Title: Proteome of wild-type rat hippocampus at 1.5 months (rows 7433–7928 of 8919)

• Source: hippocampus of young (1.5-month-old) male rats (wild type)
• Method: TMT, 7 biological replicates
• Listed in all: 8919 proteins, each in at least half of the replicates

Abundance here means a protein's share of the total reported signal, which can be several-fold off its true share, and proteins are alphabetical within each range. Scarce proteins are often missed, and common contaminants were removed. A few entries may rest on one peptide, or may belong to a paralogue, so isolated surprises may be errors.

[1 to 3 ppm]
ATP binding cassette subfamily A member 9 (Abca9); ATP-binding cassette sub-family D member 1 (Abcd1); Abcg3l1; Monoacylglycerol lipase ABHD2 (Abhd2); 1-acylglycerol-3-phosphate O-acyltransferase ABHD5 (Abhd5); Ankyrin repeat- and BTB/POZ domain-containing protein 3 (Abtb3); Actin, alpha skeletal muscle (Acta1); Actin-related protein 6 (Actr6); ADAM metallopeptidase with thrombospondin type 1, motif 3 (Adamts3); Probable inactive tRNA-specific adenosine deaminase-like protein 3 (Adat3); Pituitary adenylate cyclase-activating polypeptide (Adcyap1); Actin filament-associated protein 1-like 2 (Afap1l2); AFG2 AAA ATPase homolog A (Afg2a); Agbl4; Alpha-hemoglobin-stabilizing protein (Ahsp); RNA demethylase ALKBH5 (Alkbh5); Polyunsaturated fatty acid lipoxygenase ALOX12 (Alox12); Polyunsaturated fatty acid 5-lipoxygenase (Alox5); Angiomotin-like 1 (Amotl1).
Anapc10; Anaphase-promoting complex subunit 13 (Anapc13); Anaphase-promoting complex subunit 16 (Anapc16); Anoctamin (Ano4); Anp32a; Apolipoprotein A-II (Apoa2); Apoptosis-resistant E3 ubiquitin protein ligase 1 (Arel1); ADP-ribosylation factor-related protein 1 (Arfrp1); Rho GTPase activating protein 24 (Arhgap24); Steryl-sulfatase (Arsl); Ankyrin repeat and SOCS box-containing 6 (Asb6); Aspartate beta-hydroxylase domain containing 1 (Asphd1); Activating transcription factor 7 interacting protein (Atf7ip); Beclin 1-associated autophagy-related key regulator (Atg14); Cation-transporting ATPase (Atp13a4); Sarcoplasmic/endoplasmic reticulum calcium ATPase 1 (Atp2a1); Axin-1 (Axin1); Tyrosine-protein kinase receptor UFO (Axl); Hexosyltransferase (B3galt5).
BPTF-associated chromatin complex component 1 (Bacc1); Breast cancer anti-estrogen resistance protein 3 homolog (Bcar3); Carboxylic ester hydrolase (Bche); B2 bradykinin receptor (Bdkrb2); B-cell linker protein (Blnk); Bromodomain containing 7 (Brd7); BTB (POZ) domain containing 10 (Btbd10); 18S rRNA (guanine-N(7))-methyltransferase (Bud23); Similar to human chromosome 14 open reading frame 119 (C15h14orf119); C1ql2; C2cd2; Similar to human chromosome 3 open reading frame 33 (C2h3orf33); Similar to human chromosome 1 open reading frame 141 (C5h1orf141); Similar to human chromosome 3 open reading frame 18 (C8h3orf18); Carbonic anhydrase (Ca12); CDK2-associated and cullin domain-containing protein 1 (Cacul1); Carnosine N-methyltransferase (Carnmt1); Caspase-1 (Casp1); Cbx4.
Cell division cycle associated 2 (Cdca2); CDK5 regulatory subunit-associated protein 2 (Cdk5rap2); cyclin-dependent kinase (Cdk6); Cyclin-dependent kinase 7 (Cdk7); Centrosomal protein of 164 kDa (Cep164); Centrosomal protein of 68 kDa (Cep68); Centrosomal protein of 76 kDa (Cep76); Ceramide synthase 4 (Cers4); Ceramide synthase 6 (Cers6); Cilia- and flagella-associated protein 410 (Cfap410); Cilia and flagella associated protein 69 (Cfap69); Complement factor I (Cfi); Acetylcholine receptor subunit beta (Chrnb1); Calcium and integrin-binding protein 1 (Cib1); Corepressor interacting with RBPJ 1 (Cir1); Claudin 34E (Cldn34e); C-type lectin domain family 2 member D11 (Clec2d11); CKLF-like MARVEL transmembrane domain containing 6 (Cmtm6); Protein cornichon homolog 3 (Cnih3).
Metal transporter CNNM4 (Cnnm4); Contactin-6 (Cntn6); Collagen type IV alpha 6 chain (Col4a6); Collagen alpha-1(V) chain (Col5a1); Collagen type V alpha 2 chain (Col5a2); Collagen beta(1-O)galactosyltransferase 2 (Colgalt2); Coordinator of PRMT5 and differentiation stimulator (Coprs); Cleavage and polyadenylation specificity factor subunit 4 (Cpsf4); protein-serine/threonine phosphatase (Ctdspl); Catenin alpha 3 (Ctnna3); Copper homeostasis protein cutC homolog (Cutc); CXXC-type zinc finger protein 1 (Cxxc1); DALR anticodon-binding domain-containing protein 3 (Dalrd3); DDB1 and CUL4 associated factor 5 (Dcaf5); Defective in cullin neddylation 1 domain containing 4 (Dcun1d4); Probable ATP-dependent RNA helicase DDX20 (Ddx20); Ddx25; Probable ATP-dependent RNA helicase DDX47 (Ddx47); DENN domain containing 2B (Dennd2b).
Derl2; O-acyltransferase (Dgat1); Dgcr2; Microprocessor complex subunit DGCR8 (Dgcr8); Probable ATP-dependent RNA helicase DHX35 (Dhx35); Dixin (Dixdc1); Dynein, axonemal, assembly factor 5 (Dnaaf5); Dynein axonemal heavy chain 1 (Dnah1); DnaJ heat shock protein family (Hsp40) member C15 (Dnajc15); Deoxynucleotidyltransferase terminal-interacting protein 1 (Dnttip1); Double PHD fingers 2 (Dpf2); 2-(3-amino-3-carboxypropyl)histidine synthase subunit 2 (Dph2); Dolichol-phosphate mannosyltransferase subunit 3 (Dpm3); Dus2; Dusp28; dual-specificity kinase (Dyrk1b); E2F transcription factor 4 (E2f4); 3-beta-hydroxysteroid-Delta(8),Delta(7)-isomerase (Ebp); endothelin-converting enzyme 1 (Ece2).
Polycomb protein EED (Eed); EEF1A lysine methyltransferase 2 (Eef1akmt2); Embryonal Fyn-associated substrate (Efs); Eukaryotic translation initiation factor 1A (Eif1a); Very long chain fatty acid elongase 6 (Elovl6); Elongator complex protein 4 (Elp4-ps1); E1A-binding protein p400 (Ep400); Ephrin type-A receptor 2 (Epha2); DNA 5'-3' helicase (Ercc2); General transcription and DNA repair factor IIH helicase/translocase subunit XPB (Ercc3); Ets2 repressor factor (Erf); ERBB receptor feedback inhibitor 1 (Errfi1); ethanolamine kinase (Etnk1); Family with sequence similarity 241 member A (Fam241a); FAST kinase domains 1 (Fastkd1); Filamin binding LIM protein 1 (Fblim1); Fibrillin-1 (Fbn1); Fbxl17; F-box protein 44 (Fbxo44).
F-box/WD repeat-containing protein 8 (Fbxw8); Low affinity immunoglobulin gamma Fc region receptor II (Fcgr2); Fezf2; FYVE, RhoGEF and PH domain containing 6 (Fgd6); Fibroblast growth factor 14 (Fgf14); Fat storage-inducing transmembrane protein 2 (Fitm2); Fkbp7; Flcn; Leucine-rich repeat transmembrane protein FLRT1 (Flrt1); FLYWCH family member 2 (Flywch2); Forkhead box K2 (Foxk2); Protein FRA10AC1 homolog (Fra10ac1); Ferric-chelate reductase 1 (Frrs1); Putative tRNA (cytidine(32)/guanosine(34)-2'-O)-methyltransferase (Ftsj1); Fxyd6; Fzd1; Galanin peptides (Gal); Polypeptide N-acetylgalactosaminyltransferase-like 5 (Galntl5); Granule associated Rac and RHOG effector 1 (Garre1).
Gem-associated protein 6 (Gemin6); Gmeb2; Gngt2; Golgi phosphoprotein 3-like (Golph3l); G patch domain containing 8 (Gpatch8); G-protein coupled receptor 62 (Gpr62); G-protein-signaling modulator 3 (Gpsm3); Grk5; Transcription initiation factor IIE subunit beta (Gtf2e2); General transcription factor IIH subunit 1 (Gtf2h1); General transcription factor 3C polypeptide 5 (Gtf3c5); Glycophorin-C (Gypc); HAUS augmin-like complex, subunit 4 (Haus4); Epsilon 2 globin (Hbe2); Potassium/sodium hyperpolarization-activated cyclic nucleotide-gated channel 4 (Hcn4); HEAT repeat-containing protein 1 (Heatr1); Hephaestin (Heph); Hedgehog-interacting protein (Hhip); Higd1b.
HIRA interacting protein 3 (Hirip3); 17-beta-hydroxysteroid dehydrogenase type 6 (Hsd17b6); non-specific serine/threonine protein kinase (Hunk); Hyaluronidase-2 (Hyal2); Inhibitor of Bruton tyrosine kinase (Ibtk); Iduronate 2-sulfatase (Ids); Intermediate filament family orphan 1 (Iffo1); Interferon-induced protein with tetratricopeptide repeats 2 (Ifit2); Intraflagellar transport 20 (Ift20); Intraflagellar transport 52 (Ift52); Inhibitor of nuclear factor kappa-B kinase-interacting protein (Ikbip); Inhibitor of nuclear factor kappa-B kinase subunit beta (Ikbkb); Inositol-1-monophosphatase (Impa2); Phosphatidylinositol polyphosphate 5-phosphatase type IV (Inpp5e); Integrator complex subunit 10 (Ints10); Integrator complex subunit 9 (Ints9); Irf9; Isochorismatase domain-containing protein 2 (Isoc2); Integrin subunit alpha E (Itgae).
Itm2a; Inositol-trisphosphate 3-kinase C (Itpkc); Tyrosine-protein kinase JAK2 (Jak2); Jumonji domain containing 1C (Jmjd1c); Kelch repeat and BTB domain containing 4 (Kbtbd4); Voltage-gated potassium channel KCNC4 (Kcnc4); Potassium voltage-gated channel subfamily E regulatory subunit 5 (Kcne5); Potassium channel subfamily T member 1 (Kcnt1); Kelch-like family member 29 (Klhl29); Histone-lysine N-methyltransferase (Kmt2a); Laminin subunit gamma 3 (Lamc3); Ragulator complex protein LAMTOR4 (Lamtor4); Lysosomal-associated transmembrane protein 4A (Laptm4a); Layilin (Layn); LBH domain containing 2 (Lbhd2); Delta(14)-sterol reductase LBR (Lbr); Lcor; LIM domain binding 3 (Ldb3); Galectin-8 (Lgals8).
Octanoyl-[acyl-carrier-protein]:protein N-octanoyltransferase LIPT2, mitochondrial (Lipt2); LIM domain only protein 3 (Lmo3); LOC100361098; LOC100911674; LOC100911725; LOC100912042; LOC108348233; Low-density lipoprotein receptor-related protein 11 (Lrp11); Leucine-rich repeat-containing protein 2 (Lrrc2); non-specific serine/threonine protein kinase (Lrrk1); Cell growth-regulating nucleolar protein (Lyar); Leucine zipper putative tumor suppressor 2 (Lzts2); Transcription factor MafG (Mafg); Mitogen-activated protein kinase kinase kinase 11 (Map3k11); Marveld2; Protein max (Max); DNA replication licensing factor MCM3 (Mcm3); Mitochondrial calcium uniporter regulator 1 (Mcur1); Mediator of RNA polymerase II transcription subunit 10 (Med10).
Mediator of RNA polymerase II transcription subunit 14 (Med14); Mediator of RNA polymerase II transcription subunit 16 (Med16); Mediator of RNA polymerase II transcription subunit 21 (Med21); Mediator of RNA polymerase II transcription subunit 23 (Med23); Mediator of RNA polymerase II transcription subunit 27 (Med27); Multiple epidermal growth factor-like domains protein 10 (Megf10); Methionine aminopeptidase 2 (Metap2); tRNA N(3)-cytidine methyltransferase (Mettl2); Mex-3 RNA binding family member B (Mex3b); Major facilitator superfamily domain-containing protein 4A (Mfsd4a); Molybdate-anion transporter (Mfsd5); Alpha-1,6-mannosylglycoprotein 6-beta-N-acetylglucosaminyltransferase A (Mgat5); [F-actin]-monooxygenase MICAL2 (Mical2); MIF4G domain-containing protein (Mif4gd); Ubiquitin carboxyl-terminal hydrolase MINDY (Mindy4); Matrix metallopeptidase 15 (Mmp15); Matrix metallopeptidase 16 (Mmp16); Matrix metallopeptidase 17 (Mmp17); MORN repeat-containing protein 5 (Morn5).
RNA helicase (Mov10); Mov10l1; Maestro heat-like repeat-containing protein family member 7 (Mroh7); Large ribosomal subunit protein mL51 (Mrpl51); Transcription termination factor 2, mitochondrial (Mterf2); Mthfd2l; Mitochondrial translation release factor 1 (Mtrf1); Mucin 5B, oligomeric mucus/gel-forming (Muc5b); Unconventional myosin-X (Myo10); Unconventional myosin-XVI (Myo16); Myb-like, SWIRM and MPN domain-containing protein 1 (Mysm1); Myelin transcription factor 1-like protein (Myt1l); N-alpha-acetyltransferase 80 (Naa80); H/ACA ribonucleoprotein complex non-core subunit NAF1 (Naf1); Nucleosome assembly protein 1-like 3 (Nap1l3); Neurobeachin-like 1 (Nbeal1); Next to BRCA1 gene 1 protein (Nbr1); Non-SMC condensin I complex, subunit G (Ncapg); Neutrophil cytosolic factor 1 (Ncf1).
Nckap5l; Nucleoporin NDC1 (Ndc1); Nedd4 family interacting protein 2 (Ndfip2); Bifunctional heparan sulfate N-deacetylase/N-sulfotransferase 1 (Ndst1); Enhancer of filamentation 1 (Nedd9); Protein kinase C-binding protein NELL1 (Nell1); E3 ubiquitin-protein ligase NEURL1 (Neurl1); Nuclear transcription factor Y subunit (Nfya); Sodium/potassium-transporting ATPase subunit beta-1-interacting protein (Nkain4); Nkd1; NOC2-like nucleolar associated transcriptional repressor (Noc2l); Nucleolar protein with MIF4G domain 1 (Nom1); NOP14 nucleolar protein (Nop14); Natriuretic peptides A (Nppa); Nuclear receptor subfamily 4 group A member 3 (Nr4a3); Death domain-containing membrane protein NRADD (Nradd); Nuclear respiratory factor 1 (Nrf1); Nuclear receptor binding SET domain protein 2 (Nsd2); Non-structural maintenance of chromosomes element 1 homolog (Nsmce1).
Neurotensin/neuromedin N (Nts); 8-oxo-dGDP phosphatase NUDT18 (Nudt18); Nucleoporin NUP42 (Nup42); Out at first protein homolog (Oaf); Outer dense fiber of sperm tails 2-like (Odf2l); Ogfod2; Mimecan (Ogn); Calcium release-activated calcium modulator 2 protein (Orai2); Alpha-1-acid glycoprotein (Orm1); Osteoclastogenesis associated transmembrane protein 1 (Ostm1); OTU domain-containing protein 3 (Otud3); P2Y purinoceptor 1 (P2ry1); Polyadenylate-binding protein (Pabpc6); PAN2-PAN3 deadenylation complex subunit PAN3 (Pan3); Pannexin-1 (Panx1); Progestin and adipoQ receptor family member 7 (Paqr7); PRKC apoptosis WT1 regulator protein (Pawr); Cadherin-related neuronal receptor 6 (Pcdha6); Protocadherin beta 4 (Pcdhb8).
Protocadherin gamma a3 (Pcdhga3); Pecanex-like protein 1 (Pcnx1); Protein RRP5 homolog (Pdcd11); Phosphodiesterase (Pde7a); PDZ and LIM domain protein 3 (Pdlim3); E3 ubiquitin-protein ligase PDZRN3 (Pdzrn3); Pex26; Protein-glucosylgalactosylhydroxylysine glucosidase (Pgghg); Phf2; Phosphorylase b kinase gamma catalytic chain, liver/testis isoform (Phkg2); Peptidase inhibitor 16 (Pi16); Phosphatidylinositol-4-phosphate 3-kinase, catalytic subunit type 2 beta (Pik3c2b); Phospholipase A1 member A (Pla1a); Pla2g16; Phosphatidylinositol-specific phospholipase C, X domain containing 2 (Plcxd2); Perilipin-5 (Plin5); Patatin-like phospholipase domain-containing protein 7 (Pnpla7); DNA polymerase iota (Poli); DNA-directed RNA polymerase II subunit GRINL1A (Polr2m).
Proteasome maturation protein (Pomp); Dolichyl-phosphate-mannose--protein mannosyltransferase (Pomt2); POP1 homolog, ribonuclease P/MRP subunit (Pop1); Ribonuclease P protein subunit p20 (Pop7); POU domain, class 3, transcription factor 1 (Pou3f1); PPFIA binding protein 2 (Ppfibp2); Peptidyl-prolyl cis-trans isomerase E (Ppie); Ppm1l; Protein phosphatase 1 regulatory subunit (Ppp1r3d); Lysosomal Pro-X carboxypeptidase (Prcp); Prdm8; RGD1565712 protein (Proser3); Psmg2; Prostate tumor-overexpressed gene 1 protein homolog (Ptov1); Protein tyrosine phosphatase type IVA 3 (Ptp4a3); Tyrosine-protein phosphatase non-receptor type 13 (Ptpn13); Tyrosine-protein phosphatase non-receptor type 2 (Ptpn2); Ptpro; Ras-related protein Rab-26 (Rab26).
Retinoic acid induced 1 (Rai1); Ral GTPase-activating protein subunit alpha-2 (Ralgapa2); Ras association domain family member 8 (Rassf8); RNA-binding protein 34 (Rbm34); Rbm7; Calcipressin-2 (Rcan2); Rcor3 protein (Rcor3); Receptor expression-enhancing protein 6 (Reep6); RING-type E3 ubiquitin transferase (Rffl); Rgl2; Regulator of G-protein signaling 12 (Rgs12); Rhomboid-related protein 3 (Rhbdl3); Rit1; RBPJ-interacting and tubulin-associated protein 1 (Rita1); Ring finger protein 113A1 (Rnf113a1); Ring finger protein 180 (Rnf180); E3 ubiquitin-protein ligase RNF220 (Rnf220); Rpp25l; non-specific serine/threonine protein kinase (Rps6kb2).
Rpusd1; Pseudouridylate synthase RPUSD4, mitochondrial (Rpusd4); Ribosomal RNA processing 1 (Rrp1); R-spondin-2 (Rspo2); Replication termination factor 2 (Rtf2); Retrotransposon Gag like 4 (Rtl4); RING1 and YY1 binding protein (Rybp); Protein Smaug homolog 1 (Samd4a); Sodium channel protein (Scn3a); Signal peptide, CUB and EGF-like domain-containing protein 1 (Scube1); SUMO specific peptidase 2 (Senp2); SUMO specific peptidase 3 (Senp3); Sentrin-specific protease 8 (Senp8); Small EDRK-rich factor 1 (Serf1); Sestrin 1 (Sesn1); SNF2 histone linker PHD RING helicase (Shprh); SID1 transmembrane family, member 2 (Sidt2); Sirt4; Ski oncogene (Ski).
Solute carrier family 15 member 4 (Slc15a4); Sialin (Slc17a5); Mitochondrial ornithine transporter 1 (Slc25a15); Solute carrier family 25 member 32 (Slc25a32); Solute carrier family 25 member 33 (Slc25a33); Solute carrier family 26 member 6 (Slc26a6); Equilibrative nucleoside transporter 1 (Slc29a1); Equilibrative nucleoside transporter 3 (Slc29a3); Solute carrier family 2 member 6 (Slc2a6); Solute carrier family 30, member 10 (Slc30a10); Solute carrier family 35, member A5 (Slc35a5); Solute carrier family 35 member E1 (Slc35e1); Slc35e3 protein (Slc35e3); Solute carrier family 35, member F3 (Slc35f3); Solute carrier family 38 member 10 (Slc38a10); Metal cation symporter ZIP14 (Slc39a14); Transporter (Slc6a13); Solute carrier organic anion transporter family member 3A1 (Slco3a1); Smoothelin-like 2 (Smtnl2).
Snapc5; Snx21; Spa17; SPATA31 subfamily F member 1 (Spata31f1); SPG11 vesicle trafficking associated, spatacsin (Spg11); Sialophorin (Spn); Sprouty-related, EVH1 domain-containing protein 2 (Spred2); Signal-transducing adaptor protein 2 (Stap2); non-specific serine/threonine protein kinase (Stk10); Serine/threonine-protein kinase 11-interacting protein (Stk11ip); Stomatin-like protein 1 (Stoml1); Sushi domain containing 5 (Susd5); Suz12; Small vasohibin-binding protein (Svbp); Syncoilin, intermediate filament protein (Sync); Tachykinin-3 (Tac3); Transcription initiation factor TFIID subunit 5 (Taf5); TAF6-like RNA polymerase II p300/CBP-associated factor-associated factor 65 kDa subunit 6L (Taf6l); Tafa2.
Taz; Tbc1d2; TBC1 domain family, member 2B (Tbc1d2b); TBC1 domain family, member 30 (Tbc1d30); Transducin beta-like protein 3 (Tbl3); TATA box-binding protein-like 1 (Tbpl1); Transcription elongation factor A protein-like 1 (Tceal1); L-threonine 3-dehydrogenase, mitochondrial (Tdh); Transcription elongation factor, mitochondrial (Tefm); Dual specificity testis-specific protein kinase 1 (Tesk1); Dimethyladenosine transferase 1, mitochondrial (Tfb1m); Trimethylguanosine synthase (Tgs1); tRNA (32-2'-O)-methyltransferase regulator THADA (Thada); Peroxynitrite isomerase THAP4 (Thap4); Probable tRNA(His) guanylyltransferase (Thg1l); Thyroid hormone receptor alpha (Thra); Tia1; TLC domain containing 3A (Tlcd3a); TLC domain containing 3B (Tlcd3b).
Transmembrane 7 superfamily member 3 (Tm7sf3); Transmembrane protein 104 (Tmem104); Transmembrane protein 132D (Tmem132d); BOS complex subunit TMEM147 (Tmem147); Tmem151b; Transmembrane protein 209 (Tmem209); Transmembrane protein 237 (Tmem237); Transmembrane protein 47 (Tmem47); Tmem50b; Transmembrane protein 59 (Tmem59); BTB/POZ domain-containing adapter for CUL3-mediated RhoA degradation protein 2 (Tnfaip1); Trinucleotide repeat containing adaptor 6C (Tnrc6c); Torsin-3A (Tor3a); TRAF3-interacting protein 1 (Traf3ip1); Trim16; tRNA (adenine(58)-N(1))-methyltransferase catalytic subunit TRMT61A (Trmt61a); TSC22 domain family protein 1 (Tsc22d1); tRNA-splicing endonuclease subunit SEN15 (Tsen15); Tetraspanin (Tspan14).
Tetraspanin (Tspan18); Tetraspanin-5 (Tspan5); Pre-rRNA-processing protein TSR1 homolog (Tsr1); Tetratricopeptide repeat protein 21B (Ttc21b); Tetratricopeptide repeat domain 28 (Ttc28); Gamma-tubulin complex component (Tubgcp5); Tubby-like protein (Tulp3); Taxilin gamma (Txlng); Tyrosine-protein kinase (Tyk2); Tyw1; Splicing factor U2AF 26 kDa subunit (U2af1l4); Ubiquitin/ISG15-conjugating enzyme E2 L6 (Ube2l6); Ubiquitin protein ligase E3 component n-recognin 7 (Ubr7); E3 ubiquitin-protein ligase UHRF (Uhrf2); RCG43312 (Upf3a); Ubiquitin-related modifier 1 (Urm1); UTP14A small subunit processome component (Utp14a); U3 small nucleolar RNA-associated protein 4 homolog (Utp4); Vacuolar ATPase assembly protein VMA12 (Vma12).
G-protein coupled receptors family 3 profile domain-containing protein (Vom2r57); Serine/threonine-protein kinase VRK1 (Vrk1); Serine/threonine-protein kinase VRK3 (Vrk3); WD repeat and coiled-coil-containing protein (Wdcp); WD repeat domain 3 (Wdr3); WD repeat domain 36 (Wdr36); WD repeat-containing protein 43 (Wdr43); Protein Wnt (Wnt7b); XK-related protein (Xk); YY1 associated factor 2 (Yaf2); Protein YIPF4 (Yipf4); Zinc finger and BTB domain containing 3 (Zbtb3); RCG27247 (Zc3h8); Palmitoyltransferase (Zdhhc6); AN1-type zinc finger protein 3 (Zfand3); Zinc finger protein 532 (Zfp532); Zinc finger protein 69 (Zfp69); Zinc finger protein 800 (Zfp800); Zfp92.
Zinc finger FYVE domain-containing protein 26 (Zfyve26); Zinc finger (CCCH type), RNA binding motif and serine/arginine rich 1 (Zrsr2-ps1).